Cytosolic proteome of Bacillus subtilis 168 after 1 h of 1 mM diamide compared with a mock-treated culture

Exponentially growing Bacillus subtilis 168 in Belitsky minimal medium received either 1 mM diamide or plain medium. Both cultures were harvested one hour later. Diamide is a thiol-oxidising agent that forms disulfides in proteins and in the bacillithiol pool. B. subtilis answers it mainly through the redox-sensing transcriptional regulator Spx and thiol-sensitive repressors that control detoxification, proteolysis and repair genes.

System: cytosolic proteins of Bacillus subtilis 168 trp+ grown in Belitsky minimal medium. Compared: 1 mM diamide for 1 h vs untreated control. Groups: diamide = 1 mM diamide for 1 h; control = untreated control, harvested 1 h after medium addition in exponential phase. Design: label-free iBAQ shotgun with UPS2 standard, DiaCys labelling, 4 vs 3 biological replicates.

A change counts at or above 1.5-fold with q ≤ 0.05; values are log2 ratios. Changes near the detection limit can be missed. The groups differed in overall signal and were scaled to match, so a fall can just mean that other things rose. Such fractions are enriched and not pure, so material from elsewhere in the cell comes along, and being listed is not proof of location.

Of 1029 proteins tested, 62 were higher and 35 lower in “diamide” than in “control”.

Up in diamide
gene	protein_name	log2_ratio	replicates_agreeing
namA	NADPH dehydrogenase	+5.2	4/4
mrgA	Metalloregulation DNA-binding stress protein	+4.1	4/4
mccB	Cystathionine gamma-lyase	+4.0	4/4
ywnB	Uncharacterized protein YwnB	+3.5	4/4
yvrD	Uncharacterized oxidoreductase YvrD	+3.3	4/4
gabD	Succinate-semialdehyde dehydrogenase [NADP(+)]	+3.3	4/4
yhfK	Uncharacterized sugar epimerase YhfK	+3.2	4/4
yfjR	Uncharacterized oxidoreductase YfjR	+2.9	4/4
acoC	Dihydrolipoyllysine-residue acetyltransferase component of acetoin cleaving system	+2.8	4/4
clpE	ATP-dependent Clp protease ATP-binding subunit ClpE	+2.7	4/4
cpfC	Coproporphyrin III ferrochelatase	+2.6	4/4
ytzB	Uncharacterized protein YtzB	+2.6	4/4
hmoA	Heme-degrading monooxygenase HmoA	+2.6	4/4
acsA	Acetyl-coenzyme A synthetase	+2.5	4/4
defB	Peptide deformylase 2	+2.4	4/4
katA	Vegetative catalase	+2.1	4/4
glpD	Aerobic glycerol-3-phosphate dehydrogenase	+2.0	4/4
rpsL	Small ribosomal subunit protein uS12	+2.0	4/4
yflT	General stress protein 17M	+1.9	4/4
azoR1	FMN-dependent NADH:quinone oxidoreductase 1	+1.9	4/4
hemC	Porphobilinogen deaminase	+1.8	4/4
yfmJ	Putative NADP-dependent oxidoreductase YfmJ	+1.8	4/4
yacO	Putative TrmH family tRNA/rRNA methyltransferase YacO	+1.7	4/4
yutF	5'-nucleotidase YutF	+1.7	4/4
acoB	Acetoin:2,6-dichlorophenolindophenol oxidoreductase subunit beta	+1.7	4/4
mhqA	Putative ring-cleaving dioxygenase MhqA	+1.7	4/4
yhaH	Uncharacterized membrane protein YhaH	+1.6	4/4
mtnU	2-oxoglutaramate amidase	+1.6	4/4
pckA	Phosphoenolpyruvate carboxykinase (ATP)	+1.5	4/4
rocF	Arginase	+1.4	4/4
pdhI	Pyruvate dehydrogenase inhibitor	+1.4	4/4
yodC	Putative NAD(P)H nitroreductase YodC	+1.4	4/4
clpC	Negative regulator of genetic competence ClpC/MecB	+1.4	4/4
est	Carboxylesterase	+1.4	4/4
azoR2	FMN-dependent NADH:quinone oxidoreductase 2	+1.2	4/4
pdxK	Pyridoxine kinase	+1.2	4/4
rpsR	Small ribosomal subunit protein bS18	+1.2	4/4
rpsK	Small ribosomal subunit protein uS11	+1.2	4/4
rpsO	Small ribosomal subunit protein uS15	+1.2	4/4
rpsI	Small ribosomal subunit protein uS9	+1.1	4/4
ylbA	Uncharacterized protein YlbA	+1.0	4/4
rsbV	Anti-sigma-B factor antagonist	+1.0	4/4
abrB	Transition state regulatory protein AbrB	+0.9	4/4
ptsH	Phosphocarrier protein HPr	+0.9	4/4
infC	Translation initiation factor IF-3	+0.9	4/4
rplR	Large ribosomal subunit protein uL18	+0.9	4/4
yjcG	Putative phosphoesterase YjcG	+0.9	4/4
clpP	ATP-dependent Clp protease proteolytic subunit	+0.6	4/4
recA	Protein RecA	+0.6	4/4

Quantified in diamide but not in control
gene_name	description	replicates_detected
yqcK	Probable trivalent organoarsenical cleaving enzyme	4/4
arsR	Arsenical resistance operon repressor	4/4
arsC	Arsenate reductase	4/4
ylbL	Uncharacterized protein YlbL	4/4
msrA	Peptide methionine sulfoxide reductase MsrA	4/4
ydbD	Manganese catalase	4/4
yrrT	Uncharacterized methyltransferase YrrT	4/4
yugP	Putative membrane protease YugP	4/4
spx	Global transcriptional regulator Spx	4/4
ydeS	Uncharacterized HTH-type transcriptional regulator YdeS	4/4
yoeB	Uncharacterized protein YoeB	4/4
ytxK	Uncharacterized protein YtxK	4/4
fadE	Probable acyl-CoA dehydrogenase	4/4

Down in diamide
gene	name	log2_ratio	replicates_agreeing
gudB	Cryptic catabolic NAD-specific glutamate dehydrogenase GudB	-5.7	2/2
yoaE	Probable oxidoreductase YoaE	-3.8	4/4
hemE	Uroporphyrinogen decarboxylase	-3.1	4/4
yxjH	Uncharacterized protein YxjH	-3.0	4/4
trhO	tRNA uridine(34) hydroxylase	-2.8	2/2
rpmA	Large ribosomal subunit protein bL27	-2.7	2/2
wapA	tRNA nuclease WapA	-2.7	4/4
ytoP	Putative aminopeptidase YtoP	-2.6	4/4
srfAA	Surfactin synthase subunit 1	-2.5	4/4
trpC	Indole-3-glycerol phosphate synthase	-2.4	2/2
srfAC	Surfactin synthase subunit 3	-2.4	4/4
lexA	LexA repressor	-2.3	4/4
srfAB	Surfactin synthase subunit 2	-2.2	4/4
yjcM	Uncharacterized protein YjcM	-2.1	2/2
lipA	Lipoyl synthase	-1.9	4/4
yaaK	Nucleoid-associated protein YaaK	-1.6	4/4
flgG	Flagellar basal-body rod protein FlgG	-1.6	4/4
bioI	Biotin biosynthesis cytochrome P450	-1.5	4/4
yclQ	Petrobactin-binding protein YclQ	-1.5	4/4
gltB	Glutamate synthase [NADPH] small chain	-1.3	4/4
spoVG	Putative septation protein SpoVG	-1.1	4/4
pyrE	Orotate phosphoribosyltransferase	-1.0	4/4
tpiA	Triosephosphate isomerase	-0.9	4/4
wprA	Cell wall-associated protease	-0.9	4/4
accB	Biotin carboxyl carrier protein of acetyl-CoA carboxylase	-0.9	4/4
ycdA	Uncharacterized lipoprotein YcdA	-0.9	4/4
yjlC	Uncharacterized protein YjlC	-0.8	4/4
tenA	Aminopyrimidine aminohydrolase	-0.8	4/4
gltA	Glutamate synthase [NADPH] large chain	-0.7	4/4
bioB	Biotin synthase	-0.7	4/4
tig	Trigger factor	-0.7	4/4
ypfD	Small ribosomal subunit protein bS1 homolog	-0.7	4/4
lutB	Lactate utilization protein B	-0.7	4/4
groEL	Chaperonin GroEL	-0.6	4/4
mtnD	Acireductone dioxygenase	-0.6	4/4

The most strongly raised proteins include known thiol-stress proteins: NADPH dehydrogenase NamA, the Dps-like MrgA, catalase KatA, ClpE, AzoR1 and MhqA. Spx itself, methionine sulfoxide reductase MsrA and the arsenate resistance proteins ArsR and ArsC were quantified only in diamide-treated cells. The three surfactin synthetase subunits fall together, which fits Spx-mediated interference with srfA transcription.